# B7Z3U1 – cDNA FLJ53798, highly similar to Long-chain fatty acid transport protein 1 in Homo sapiens

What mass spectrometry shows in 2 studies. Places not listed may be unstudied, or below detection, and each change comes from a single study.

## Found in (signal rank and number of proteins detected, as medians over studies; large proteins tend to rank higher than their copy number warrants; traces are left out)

gingival fibroblasts (Homo sapiens with Human alphaherpesvirus 1)	#3500 of 5200 (1 study)

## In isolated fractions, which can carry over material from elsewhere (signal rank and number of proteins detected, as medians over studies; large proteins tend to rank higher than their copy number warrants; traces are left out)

monocyte-derived macrophages, cell surface	#250 of 890 (1 study)

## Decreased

surface proteins of human monocyte-derived macrophages differentiated in culture from CD14+ blood monocytes | interferon gamma (M1 polarisation) vs M-CSF-only control | 1.5x (n=2)